**Bos taurus TSGA10 (Testis specific 10) [E1BE64]**

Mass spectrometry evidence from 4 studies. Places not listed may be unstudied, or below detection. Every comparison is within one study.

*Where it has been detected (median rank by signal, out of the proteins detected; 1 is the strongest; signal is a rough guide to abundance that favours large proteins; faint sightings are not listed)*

sperm	#150 of 1700 (3 studies, 120 to 170)

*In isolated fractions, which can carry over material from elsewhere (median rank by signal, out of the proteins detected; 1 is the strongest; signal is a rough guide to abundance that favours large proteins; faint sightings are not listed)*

oviduct, decellularized extracellular matrix	#460 of 2500 (1 study)

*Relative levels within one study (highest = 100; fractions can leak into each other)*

oviduct decellularized extracellular matrix 100